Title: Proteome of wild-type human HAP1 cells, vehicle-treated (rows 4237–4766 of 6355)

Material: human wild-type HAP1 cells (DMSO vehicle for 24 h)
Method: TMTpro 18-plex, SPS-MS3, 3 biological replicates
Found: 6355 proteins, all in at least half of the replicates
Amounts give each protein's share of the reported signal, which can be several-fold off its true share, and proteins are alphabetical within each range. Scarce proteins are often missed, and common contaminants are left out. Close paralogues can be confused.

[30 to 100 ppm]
gene_name	protein
ABHD12	Lysophosphatidylserine lipase ABHD12
ABHD16A	Phosphatidylserine lipase ABHD16A
ADNP2	Activity-dependent neuroprotector homeobox protein 2
AGTRAP	Type-1 angiotensin II receptor-associated protein
ALDH5A1	Succinate-semialdehyde dehydrogenase, mitochondrial
ALG3	Dol-P-Man:Man(5)GlcNAc(2)-PP-Dol alpha-1,3-mannosyltransferase
ANAPC2	Anaphase-promoting complex subunit 2
ANKRD40	Ankyrin repeat domain-containing protein 40
AP1S1	AP-1 complex subunit sigma-1A
B3GAT3	Galactosylgalactosylxylosylprotein 3-beta-glucuronosyltransferase 3
BRMS1	Breast cancer metastasis-suppressor 1
BSDC1	BSD domain-containing protein 1
C15orf40	UPF0235 protein C15orf40
CACNA2D1	Voltage-dependent calcium channel subunit alpha-2/delta-1
CCND3	G1/S-specific cyclin-D3
CEP76	Centrosomal protein of 76 kDa
CHML	Rab proteins geranylgeranyltransferase component A 2
COQ8A	Atypical kinase COQ8A, mitochondrial
COX17	Cytochrome c oxidase copper chaperone
CSRP2	Cysteine and glycine-rich protein 2
CYB5R1	NADH-cytochrome b5 reductase 1
DCAKD	Dephospho-CoA kinase domain-containing protein
DDA1	DET1- and DDB1-associated protein 1
DHDDS	Dehydrodolichyl diphosphate synthase complex subunit DHDDS
DHRS11	Dehydrogenase/reductase SDR family member 11
DNM3	Dynamin-3
DYRK1A	Dual specificity tyrosine-phosphorylation-regulated kinase 1A
ECSIT	Evolutionarily conserved signaling intermediate in Toll pathway, mitochondrial
F8A1	40-kDa huntingtin-associated protein
FARP1	FERM, ARHGEF and pleckstrin domain-containing protein 1
FMC1	Protein FMC1 homolog
GNAQ	Guanine nucleotide-binding protein G(q) subunit alpha
GTF3C6	General transcription factor 3C polypeptide 6
GXYLT1	Glucoside xylosyltransferase 1
HARS2	Histidine--tRNA ligase, mitochondrial
HAUS2	HAUS augmin-like complex subunit 2
HINT3	Adenosine 5'-monophosphoramidase HINT3
IKBKB	Inhibitor of nuclear factor kappa-B kinase subunit beta
IKZF5	Zinc finger protein Pegasus
INTS10	Integrator complex subunit 10
INTS5	Integrator complex subunit 5
ITGB5	Integrin beta-5
KDSR	3-ketodihydrosphingosine reductase
KIF13B	Kinesin-like protein KIF13B
KTI12	Protein KTI12 homolog
LIN9	Protein lin-9 homolog
MAN1A1	Mannosyl-oligosaccharide 1,2-alpha-mannosidase IA
MAN1B1	Endoplasmic reticulum mannosyl-oligosaccharide 1,2-alpha-mannosidase
MAN2A1	Alpha-mannosidase 2
MORC3	MORC family CW-type zinc finger protein 3
MOSPD2	Motile sperm domain-containing protein 2
MRPL53	Large ribosomal subunit protein mL53
MT-ND1	NADH-ubiquinone oxidoreductase chain 1
MTARC1	Mitochondrial amidoxime-reducing component 1
MTRR	Methionine synthase reductase
MYO1D	Unconventional myosin-Id
NCR3LG1	Natural cytotoxicity triggering receptor 3 ligand 1
NDE1	Nuclear distribution protein nudE homolog 1
NDUFAF3	NADH dehydrogenase [ubiquinone] 1 alpha subcomplex assembly factor 3
NFX1	Transcriptional repressor NF-X1
NHSL1	NHS-like protein 1
NPTX1	Neuronal pentraxin-1
NUMB	Protein numb homolog
OCLN	Occludin
OSBPL1A	Oxysterol-binding protein-related protein 1
OTULIN	Ubiquitin thioesterase otulin
PALM	Paralemmin-1
PHF8	Histone lysine demethylase PHF8
PHKG2	Phosphorylase b kinase gamma catalytic chain, liver/testis isoform
PHRF1	PHD and RING finger domain-containing protein 1
PIMREG	Protein PIMREG
PISD	Phosphatidylserine decarboxylase proenzyme, mitochondrial
PKNOX1	Homeobox protein PKNOX1
PLAAT3	Phospholipase A and acyltransferase 3
PLPP6	Polyisoprenoid diphosphate/phosphate phosphohydrolase PLPP6
PLXNA1/PLXNA4	Plexin-A1
POLR3G	DNA-directed RNA polymerase III subunit RPC7
POLR3H	DNA-directed RNA polymerase III subunit RPC8
PPP2R2D	Serine/threonine-protein phosphatase 2A 55 kDa regulatory subunit B delta isoform
PRR14L	Protein PRR14L
PUM2	Pumilio homolog 2
PVR	Poliovirus receptor
RAB23	Ras-related protein Rab-23
RABGEF1	Rab5 GDP/GTP exchange factor
RBFOX2/RBFOX1/RBFOX3	RNA binding protein fox-1 homolog 2
RBM15B	Putative RNA-binding protein 15B
RESF1	Retroelement silencing factor 1
RIC1	Guanine nucleotide exchange factor subunit RIC1
RRM2B	Ribonucleoside-diphosphate reductase subunit M2 B
SAP30	Histone deacetylase complex subunit SAP30
SCFD2	Sec1 family domain-containing protein 2
SHC1	SHC-transforming protein 1
SHOC2	Leucine-rich repeat protein SHOC-2
SLC30A1	Proton-coupled zinc antiporter SLC30A1
SLMAP	Sarcolemmal membrane-associated protein
SMIM12	Small integral membrane protein 12
SPRYD4	SPRY domain-containing protein 4
STK25	Serine/threonine-protein kinase 25
STX3	Syntaxin-3
STX5	Syntaxin-5
TARBP2	RISC-loading complex subunit TARBP2
TARS3	Threonine--tRNA ligase 2, cytoplasmic
TEFM	Transcription elongation factor, mitochondrial
THAP12	52 kDa repressor of the inhibitor of the protein kinase
TIPIN	TIMELESS-interacting protein
TMCO1	Calcium load-activated calcium channel
TMSB10/TMSB4X	Thymosin beta-10
TOP1MT	DNA topoisomerase I, mitochondrial
TPMT	Thiopurine S-methyltransferase
TRAF6	TNF receptor-associated factor 6
TRMT13	tRNA:m(4)X modification enzyme TRM13 homolog
UBE2H	Ubiquitin-conjugating enzyme E2 H
UBE2V1	Ubiquitin-conjugating enzyme E2 variant 1
UBL7	Ubiquitin-like protein 7
ULBP1	UL16-binding protein 1
UNK	RING finger protein unkempt homolog
USP42	Ubiquitin carboxyl-terminal hydrolase 42
VSNL1	Visinin-like protein 1
WDR62	WD repeat-containing protein 62
WWP2	NEDD4-like E3 ubiquitin-protein ligase WWP2
XXYLT1	Xyloside xylosyltransferase 1
ZEB1	Zinc finger E-box-binding homeobox 1
ZFPL1	Zinc finger protein-like 1
ZHX1	Zinc fingers and homeoboxes protein 1
ZNF106	Zinc finger protein 106
ZNF318	Zinc finger protein 318
ZNF548/ZNF530/ZNF418/…	Zinc finger protein 548
ZWINT	Outer kinetochore KNL1 complex subunit ZWINT

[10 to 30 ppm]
gene	protein
ACAP2	Arf-GAP with coiled-coil, ANK repeat and PH domain-containing protein 2
AKT2	RAC-beta serine/threonine-protein kinase
ALCAM	CD166 antigen
ALKBH2	DNA oxidative demethylase ALKBH2
AMOTL1	Angiomotin-like protein 1
ANKRD13A	Ankyrin repeat domain-containing protein 13A
ANO6	Anoctamin-6
APBB1	Amyloid beta precursor protein binding family B member 1
APC	Adenomatous polyposis coli protein
APOO	MICOS complex subunit MIC26
ARG2	Arginase-2, mitochondrial
ARK2N	Protein ARK2N
ARL8A	ADP-ribosylation factor-like protein 8A
ASDURF	ASNSD1 upstream open reading frame protein
ATG16L1	Autophagy-related protein 16-1
ATP2B4	Plasma membrane calcium-transporting ATPase 4
ATRIP	ATR-interacting protein
AVEN	Cell death regulator Aven
BAK1	Bcl-2 homologous antagonist/killer
BAP1	Ubiquitin carboxyl-terminal hydrolase BAP1
BEND3	BEN domain-containing protein 3
BLOC1S1	Biogenesis of lysosome-related organelles complex 1 subunit 1
BRF1	Transcription factor IIIB 90 kDa subunit
C18orf21	UPF0711 protein C18orf21
CAMKV	CaM kinase-like vesicle-associated protein
CAMSAP1	Calmodulin-regulated spectrin-associated protein 1
CAMSAP3	Calmodulin-regulated spectrin-associated protein 3
CBR4	3-oxoacyl-[acyl-carrier-protein] reductase
CCDC7/ENOX1	Coiled-coil domain-containing protein 7
CCDC85B	Coiled-coil domain-containing protein 85B
CCND2	G1/S-specific cyclin-D2
CCS	Copper chaperone for superoxide dismutase
CD63	CD63 antigen
CD70	CD70 antigen
CDC42EP4	Cdc42 effector protein 4
CDK13	Cyclin-dependent kinase 13
CDKN2A	Tumor suppressor ARF
CDO1	Cysteine dioxygenase type 1
CDS2	Phosphatidate cytidylyltransferase 2
CEMIP2	Cell surface hyaluronidase CEMIP2
CENPC	Centromere protein C
CENPK	Centromere protein K
CEP135	Centrosomal protein of 135 kDa
CEP192	Centrosomal protein of 192 kDa
CEP44	Centrosomal protein of 44 kDa
CERS6	Ceramide synthase 6
CHCHD1	Small ribosomal subunit protein mS37
CHCHD2/CHCHD2P9	Coiled-coil-helix-coiled-coil-helix domain-containing protein 2
CHDH	Choline dehydrogenase, mitochondrial
CHN1	N-chimaerin
CIZ1	Cip1-interacting zinc finger protein
CLCN3/CLCN5	H(+)/Cl(-) exchange transporter 3
CLGN	Calmegin
CMIP	C-Maf-inducing protein
CMTM7	CKLF-like MARVEL transmembrane domain-containing protein 7
CNNM4	Metal transporter CNNM4
CNOT4	CCR4-NOT transcription complex subunit 4
CNOT6/CNOT6L	CCR4-NOT transcription complex subunit 6
COMMD10	COMM domain-containing protein 10
COMMD2	COMM domain-containing protein 2
COQ6	Ubiquinone biosynthesis monooxygenase COQ6, mitochondrial
COX6A1	Cytochrome c oxidase subunit 6A1, mitochondrial
CPNE2	Copine-2
CSNK1G3	Casein kinase I isoform gamma-3
CSRP1	Cysteine and glycine-rich protein 1
CTSV	Cathepsin L2
CTSZ	Cathepsin Z
CUTC	Copper homeostasis protein cutC homolog
CXXC1	CXXC-type zinc finger protein 1
CYP20A1	Cytochrome P450 20A1
DAPK2/DAPK3	Death-associated protein kinase 2
DAXX	Death domain-associated protein 6
DCAF15	DDB1- and CUL4-associated factor 15
DCTD	Deoxycytidylate deaminase
DDHD2	Triacylglycerol hydrolase DDHD2
DECR2	Peroxisomal 2,4-dienoyl-CoA reductase [(3E)-enoyl-CoA-producing]
DFFB	DNA fragmentation factor subunit beta
DGCR8	Microprocessor complex subunit DGCR8
DHX32	Putative pre-mRNA-splicing factor ATP-dependent RNA helicase DHX32
DLG3	Disks large homolog 3
DMAC2	Distal membrane-arm assembly complex protein 2
DNAJC5	DnaJ homolog subfamily C member 5
DNASE2	Deoxyribonuclease-2-alpha
DNMT3B	DNA (cytosine-5)-methyltransferase 3B
DPH1	2-(3-amino-3-carboxypropyl)histidine synthase subunit 1
DPY19L1	Protein C-mannosyl-transferase DPY19L1
DSN1	Kinetochore-associated protein DSN1 homolog
DUSP23	Dual specificity protein phosphatase 23
DVL2	Segment polarity protein dishevelled homolog DVL-2
DYM	Dymeclin
EBP	3-beta-hydroxysteroid-Delta(8),Delta(7)-isomerase
EDEM3	ER degradation-enhancing alpha-mannosidase-like protein 3
EIF1	Eukaryotic translation initiation factor 1
EIF4EBP1	Eukaryotic translation initiation factor 4E-binding protein 1
ELP4	Elongator complex protein 4
EML3	Echinoderm microtubule-associated protein-like 3
EPHA2	Ephrin type-A receptor 2
ERLEC1	Endoplasmic reticulum lectin 1
ESPL1	Separin
ETNK1	Ethanolamine kinase 1
EXD2	Exonuclease 3'-5' domain-containing protein 2
EYA3	Protein phosphatase EYA3
FADD	FAS-associated death domain protein
FAM120B	Constitutive coactivator of peroxisome proliferator-activated receptor gamma
FAM177A1	Protein FAM177A1
FAM86B1/FAM86B2/EEF2KMT/…	Putative protein N-methyltransferase FAM86B1
FAM8A1	Protein FAM8A1
FARP2	FERM, ARHGEF and pleckstrin domain-containing protein 2
FBXL12	F-box/LRR-repeat protein 12
FBXO30	F-box only protein 30
FBXO5	F-box only protein 5
FBXO6	F-box only protein 6
FBXW9	F-box/WD repeat-containing protein 9
FKBP1A	Peptidyl-prolyl cis-trans isomerase FKBP1A
FKBP7	Peptidyl-prolyl cis-trans isomerase FKBP7
FPGS	Folylpolyglutamate synthase, mitochondrial
FSTL1	Follistatin-related protein 1
FTL	Ferritin light chain
FUCA1	Tissue alpha-L-fucosidase
FYCO1	FYVE and coiled-coil domain-containing protein 1
GATD1	Glutamine amidotransferase-like class 1 domain-containing protein 1
GCA	Grancalcin
GCC1	GRIP and coiled-coil domain-containing protein 1
GEMIN6	Gem-associated protein 6
GK/GK3	Glycerol kinase
GNB1L	Guanine nucleotide-binding protein subunit beta-like protein 1
GNPDA2	Glucosamine-6-phosphate deaminase 2
GPN3	GPN-loop GTPase 3
GTPBP3	5-taurinomethyluridine-[tRNA] synthase subunit GTPB3, mitochondrial
HABP4	Intracellular hyaluronan-binding protein 4
HIC2	Hypermethylated in cancer 2 protein
HLA-A	HLA class I histocompatibility antigen, A alpha chain
HLA-C	HLA class I histocompatibility antigen, C alpha chain
HMGCR	3-hydroxy-3-methylglutaryl-coenzyme A reductase
HMX3	Homeobox protein HMX3
HSPG2	Basement membrane-specific heparan sulfate proteoglycan core protein
IBTK	Inhibitor of Bruton tyrosine kinase
IKBKG	NF-kappa-B essential modulator
IMPA2	Inositol monophosphatase 2
IRF3	Interferon regulatory factor 3
ITSN2	Intersectin-2
JAK1	Tyrosine-protein kinase JAK1
KBTBD2	Kelch repeat and BTB domain-containing protein 2
KCT2	Keratinocyte-associated transmembrane protein 2
KDM2B	Lysine-specific demethylase 2B
KGD4	Alpha-ketoglutarate dehydrogenase component 4
KIAA0319L	Dyslexia-associated protein KIAA0319-like protein
KIAA1191	Putative monooxygenase p33MONOX
KIF1C	Kinesin-like protein KIF1C
KLC4	Kinesin light chain 4
KLHL26	Kelch-like protein 26
KLHL9/KLHL13	Kelch-like protein 9
L3MBTL3	Lethal(3)malignant brain tumor-like protein 3
LAMB1	Laminin subunit beta-1
LAMTOR4	Ragulator complex protein LAMTOR4
LDB1/LDB2	LIM domain-binding protein 1
LGALS1	Galectin-1
LIN7C	Protein lin-7 homolog C
LLPH	Protein LLP homolog
LMAN2L	VIP36-like protein
LNPEP	Leucyl-cystinyl aminopeptidase
LRRC42	Leucine-rich repeat-containing protein 42
LRRFIP2	Leucine-rich repeat flightless-interacting protein 2
LSM3	U6 snRNA-associated Sm-like protein LSm3
LYRM7	Complex III assembly factor LYRM7
MACROH2A2	Core histone macro-H2A.2
MAGT1	Dolichyl-diphosphooligosaccharide--protein glycosyltransferase subunit MAGT1
MAP2K3	Dual specificity mitogen-activated protein kinase kinase 3
MAP4K3	Mitogen-activated protein kinase kinase kinase kinase 3
MAPT	Microtubule-associated protein tau
MARCHF5	E3 ubiquitin-protein ligase MARCHF5
MARK1	Serine/threonine-protein kinase MARK1
MAU2	MAU2 chromatid cohesion factor homolog
MBLAC2	Acyl-coenzyme A thioesterase MBLAC2
MCFD2	Multiple coagulation factor deficiency protein 2
MCRIP1	Mapk-regulated corepressor-interacting protein 1
MDP1	Magnesium-dependent phosphatase 1
MEAF6	Chromatin modification-related protein MEAF6
MECP2	Methyl-CpG-binding protein 2
MED10	Mediator of RNA polymerase II transcription subunit 10
MED21	Mediator of RNA polymerase II transcription subunit 21
MED28	Mediator of RNA polymerase II transcription subunit 28
MED30	Mediator of RNA polymerase II transcription subunit 30
MEGF9	Multiple epidermal growth factor-like domains protein 9
MEIS2/MEIS1	Homeobox protein Meis2
MELK	Maternal embryonic leucine zipper kinase
MFN1	Mitofusin-1
MIA2	Melanoma inhibitory activity protein 2
MIS18BP1	Mis18-binding protein 1
MLLT1	Protein ENL
MLLT11	Protein AF1q
MOCS3	Adenylyltransferase and sulfurtransferase MOCS3
MON1B	Vacuolar fusion protein MON1 homolog B
MPV17	Mitochondrial inner membrane protein Mpv17
MPZL1	Myelin protein zero-like protein 1
MRPL23	Large ribosomal subunit protein uL23m
MRPL38	Large ribosomal subunit protein mL38
MRPL50	Large ribosomal subunit protein mL50
MRPL51	Large ribosomal subunit protein mL51
MRPL54	Large ribosomal subunit protein mL54
MRPL57	Large ribosomal subunit protein mL63
MT-ATP8	ATP synthase F(0) complex subunit 8
MT1X/MT1G/MT2A/…	Metallothionein-1X
MTF2	Metal-response element-binding transcription factor 2
MTFR1	Mitochondrial fission regulator 1
MTMR1	Phosphatidylinositol-3-phosphate phosphatase MTMR1
MTRF1	Peptide chain release factor 1, mitochondrial
MZT2A	Mitotic-spindle organizing protein 2A
NADK	NAD kinase
NAGA	Alpha-N-acetylgalactosaminidase
NCOA2	Nuclear receptor coactivator 2
NDUFA11	NADH dehydrogenase [ubiquinone] 1 alpha subcomplex subunit 11
NDUFB1	NADH dehydrogenase [ubiquinone] 1 beta subcomplex subunit 1
NDUFB4	NADH dehydrogenase [ubiquinone] 1 beta subcomplex subunit 4
NDUFS6	NADH dehydrogenase [ubiquinone] iron-sulfur protein 6, mitochondrial
NDUFS7	NADH dehydrogenase [ubiquinone] iron-sulfur protein 7, mitochondrial
NEK1	Serine/threonine-protein kinase Nek1
NF2	Merlin
NHEJ1	Non-homologous end-joining factor 1
NIBAN1	Protein Niban 1
NKAP	NF-kappa-B-activating protein
NMNAT1	Nicotinamide/nicotinic acid mononucleotide adenylyltransferase 1
NOCT	Nocturnin
NOTCH3	Neurogenic locus notch homolog protein 3
NPC1	NPC intracellular cholesterol transporter 1
NPEPL1	Probable aminopeptidase NPEPL1
NSMAF	Protein FAN
NT5C3B	7-methylguanosine phosphate-specific 5'-nucleotidase
NUB1	NEDD8 ultimate buster 1
NUDCD2	NudC domain-containing protein 2
NUDT1	Oxidized purine nucleoside triphosphate hydrolase
NUDT8	Mitochondrial coenzyme A diphosphatase NUDT8
OGDHL	2-oxoglutarate dehydrogenase-like, mitochondrial
OSBPL2	Oxysterol-binding protein-related protein 2
OVCA2	Esterase OVCA2
PAPSS2	Bifunctional 3'-phosphoadenosine 5'-phosphosulfate synthase 2
PARS2	Probable proline--tRNA ligase, mitochondrial
PASK	PAS domain-containing serine/threonine-protein kinase
PAWR	PRKC apoptosis WT1 regulator protein
PBX3/PBX4	Pre-B-cell leukemia transcription factor 3
PDCD2	Programmed cell death protein 2
PDE8A	High affinity cAMP-specific and IBMX-insensitive 3',5'-cyclic phosphodiesterase 8A
PDF	Peptide deformylase, mitochondrial
PDIA5	Protein disulfide-isomerase A5
PDXP	Chronophin
PER3	Period circadian protein homolog 3
PHC2	Polyhomeotic-like protein 2
PHF2	Lysine-specific demethylase PHF2
PHF23	PHD finger protein 23
PI4K2B	Phosphatidylinositol 4-kinase type 2-beta
PIAS1	E3 SUMO-protein ligase PIAS1
PIBF1	Progesterone-induced-blocking factor 1
PIP4K2A	Phosphatidylinositol 5-phosphate 4-kinase type-2 alpha
PKN3	Serine/threonine-protein kinase N3
PNKP	Bifunctional polynucleotide phosphatase/kinase
PNPO	Pyridoxine-5'-phosphate oxidase
POLB	DNA polymerase beta
POLR1D	DNA-directed RNA polymerases I and III subunit RPAC2
POP7	Ribonuclease P protein subunit p20
POT1	Protection of telomeres protein 1
PPM1F	Protein phosphatase 1F
PPP1R2/PPP1R2B	Protein phosphatase inhibitor 2
PPP1R9A	Neurabin-1
PRKACA	cAMP-dependent protein kinase catalytic subunit alpha
PRKACB	cAMP-dependent protein kinase catalytic subunit beta
PRKRIP1	PRKR-interacting protein 1
PRNP	Major prion protein
PRR3	Proline-rich protein 3
PSMG4	Proteasome assembly chaperone 4
PTCD2	Pentatricopeptide repeat-containing protein 2, mitochondrial
PTPRG	Receptor-type tyrosine-protein phosphatase gamma
PXK	PX domain-containing protein kinase-like protein
PYROXD1	Pyridine nucleotide-disulfide oxidoreductase domain-containing protein 1
QPCTL	Glutaminyl-peptide cyclotransferase-like protein
RAB12	Ras-related protein Rab-12
RAB8B	Ras-related protein Rab-8B
RAD1	Cell cycle checkpoint protein RAD1
RAD54B	DNA repair and recombination protein RAD54B
RANGRF	Ran guanine nucleotide release factor
RAP2C	Ras-related protein Rap-2c
RAPH1	Ras-associated and pleckstrin homology domains-containing protein 1
RBM33	RNA-binding protein 33
RBPMS	RNA-binding protein with multiple splicing
RBSN	Rabenosyn-5
RDH14	Retinol dehydrogenase 14
REL	Proto-oncogene c-Rel
RHOC	Rho-related GTP-binding protein RhoC
RMND5A	E3 ubiquitin-protein transferase RMND5A
RNF14	E3 ubiquitin-protein ligase RNF14
RPP25L	Ribonuclease P protein subunit p25-like protein
RPS6KB1	Ribosomal protein S6 kinase beta-1
RRAGC	Ras-related GTP-binding protein C
RSL24D1	Probable ribosome biogenesis protein RLP24
RTEL1	Regulator of telomere elongation helicase 1
RUSF1	RUS family member 1
S100A6	Protein S100-A6
SAC3D1	SAC3 domain-containing protein 1
SCAPER	S phase cyclin A-associated protein in the endoplasmic reticulum
SCARF2	Scavenger receptor class F member 2
SEC24D	Protein transport protein Sec24D
SELENOF	Selenoprotein F
SELENOS	Selenoprotein S
SENP2	Sentrin-specific protease 2
SENP8	Sentrin-specific protease 8
SETX	Probable helicase senataxin
SGTB	Small glutamine-rich tetratricopeptide repeat-containing protein beta
SHPK	Sedoheptulokinase
SIAE	Sialate O-acetylesterase
SIGMAR1	Sigma non-opioid intracellular receptor 1
SIRT5	NAD-dependent protein deacylase sirtuin-5, mitochondrial
SKA2	Spindle and kinetochore-associated protein 2
SLC12A6	Solute carrier family 12 member 6
SLC1A4	Neutral amino acid transporter A
SLC25A16	Solute carrier family 25 member 16
SLC26A6	Solute carrier family 26 member 6
SLC35F6	Solute carrier family 35 member F6
SLC39A10	Zinc transporter ZIP10
SMAP1	Stromal membrane-associated protein 1
SMARCAL1	SWI/SNF-related matrix-associated actin-dependent regulator of chromatin subfamily A-like protein 1
SMCR8	Guanine nucleotide exchange protein SMCR8
SMG5	Nonsense-mediated mRNA decay factor SMG5
SNIP1	Smad nuclear-interacting protein 1
SP3	Transcription factor Sp3
SPATS2	Spermatogenesis-associated serine-rich protein 2
SPG11	Spatacsin
SQSTM1	Sequestosome-1
STAMBP	STAM-binding protein
STARD7	StAR-related lipid transfer protein 7, mitochondrial
STK38L	Serine/threonine-protein kinase 38-like
STX16	Syntaxin-16
SYN3	Synapsin-3
SYNJ2BP	Synaptojanin-2-binding protein
SYPL1	Synaptophysin-like protein 1
SZRD1	SUZ RNA-binding domain-containing
TACC1	Transforming acidic coiled-coil-containing protein 1
TAF4	Transcription initiation factor TFIID subunit 4
TAF5	Transcription initiation factor TFIID subunit 5
TASOR2	Protein TASOR 2
TATDN3	Deoxyribonuclease TATDN3
TAX1BP1	Tax1-binding protein 1
TBC1D24	TBC1 domain family member 24
TCF12	Transcription factor 12
TCF3	Transcription factor E2-alpha
TDP2	Tyrosyl-DNA phosphodiesterase 2
TERF1	Telomeric repeat-binding factor 1
TLK2	Serine/threonine-protein kinase tousled-like 2
TMED3	Transmembrane emp24 domain-containing protein 3
TMEM126B	Complex I assembly factor TMEM126B, mitochondrial
TMEM230	Transmembrane protein 230
TNRC6B	Trinucleotide repeat-containing gene 6B protein
TOP3A	DNA topoisomerase 3-alpha
TOP3B	DNA topoisomerase 3-beta-1
TPPP	Tubulin polymerization-promoting protein
TRA2A	Transformer-2 protein homolog alpha
TRAM1	Translocating chain-associated membrane protein 1
TRAPPC5	Trafficking protein particle complex subunit 5
TRIM11	E3 ubiquitin-protein ligase TRIM11
TRIM21	E3 ubiquitin-protein ligase TRIM21
TRIM47	E3 ubiquitin-protein ligase TRIM47
TRIT1	tRNA dimethylallyltransferase
TRMU	Mitochondrial tRNA-specific 2-thiouridylase 1
TSC1	Hamartin
TSC2	Tuberin
TSSC4	U5 small nuclear ribonucleoprotein TSSC4
TTC28	Tetratricopeptide repeat protein 28
TTC9C	Tetratricopeptide repeat protein 9C
TTL	Tubulin--tyrosine ligase
UBA52	Ubiquitin-ribosomal protein eL40 fusion protein
UBE2F	NEDD8-conjugating enzyme UBE2F
UBE2J2	Ubiquitin-conjugating enzyme E2 J2
UBN2	Ubinuclein-2
UBR3	E3 ubiquitin-protein ligase UBR3
UFC1	Ubiquitin-fold modifier-conjugating enzyme 1
UNC119B	Protein unc-119 homolog B
UQCC3	Ubiquinol-cytochrome-c reductase complex assembly factor 3
UTF1	Undifferentiated embryonic cell transcription factor 1
UVRAG	UV radiation resistance-associated gene protein
UXT	Protein UXT
VPS26B	Vacuolar protein sorting-associated protein 26B
VPS26C	Vacuolar protein sorting-associated protein 26C
VPS35L	VPS35 endosomal protein-sorting factor-like
VPS8	Vacuolar protein sorting-associated protein 8 homolog
WASF1	Actin-binding protein WASF1
WASHC2A	WASH complex subunit 2A
WDR55	WD repeat-containing protein 55
WDR59	GATOR2 complex protein WDR59
WFS1	Wolframin
WRN	Bifunctional 3'-5' exonuclease/ATP-dependent helicase WRN
WWC2	Protein WWC2
XYLB	Xylulose kinase
ZC3H8	Zinc finger CCCH domain-containing protein 8
ZCCHC17	Zinc finger CCHC domain-containing protein 17
ZDHHC13	Palmitoyltransferase ZDHHC13
ZFHX3	Zinc finger homeobox protein 3
ZFP36L2	mRNA decay activator protein ZFP36L2
ZFP91	E3 ubiquitin-protein ligase ZFP91
ZGPAT	Zinc finger CCCH-type with G patch domain-containing protein
ZKSCAN8	Zinc finger protein with KRAB and SCAN domains 8
ZMYM1	Zinc finger MYM-type protein 1
ZNF574	Zinc finger protein 574
ZNF579	Zinc finger protein 579
ZNF644	Zinc finger protein 644